# Saccharomyces cerevisiae SEC39, Protein transport protein SEC39 [Q12745]

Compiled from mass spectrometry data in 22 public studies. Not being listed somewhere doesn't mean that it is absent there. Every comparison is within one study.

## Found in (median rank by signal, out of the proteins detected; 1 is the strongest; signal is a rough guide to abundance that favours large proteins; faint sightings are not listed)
• cultured cells	#2300 of 3700 (19 studies, middle half 1800 to 2500)

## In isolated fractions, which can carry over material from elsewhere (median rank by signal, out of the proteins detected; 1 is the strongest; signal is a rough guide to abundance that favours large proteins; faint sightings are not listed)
• cultured cells, ER membranes, Rtn1 immunoisolation	#360 of 1600 (1 study)

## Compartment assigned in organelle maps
• endoplasmic reticulum	yeast cells

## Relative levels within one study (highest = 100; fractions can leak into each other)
• fractions of cultured cells: ER membranes, Rtn1 immunoisolation 100, carbonate-washed membranes 20, crude membranes 11, whole 7
• fractions of cultured cells: 6,000 g pellet 100, 1,000 g pellet 93, 3,000 g pellet 70, 12,000 g pellet 52, down to cytosol 1

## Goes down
• desiccated and rehydrated soluble fraction vs total lysate — clarified lysate of Saccharomyces cerevisiae BY4742 cells from log-phase culture — 1.5× (n=3)
• prior heat shock vs no heat shock, 1 h glucose starvation — haploid Saccharomyces cerevisiae cells grown in SCD medium — 1.7× (n=4)

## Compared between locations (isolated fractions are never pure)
• Elo3-isolated ER membranes vs whole cell lysate — Saccharomyces cerevisiae cells expressing Elo3 bait grown in SCD complete medium — 8× higher (n=3)
• Rtn1-isolated ER membranes vs whole cell lysate — Saccharomyces cerevisiae cells expressing Rtn1 bait grown in SCD complete medium — 6.5× higher (n=3)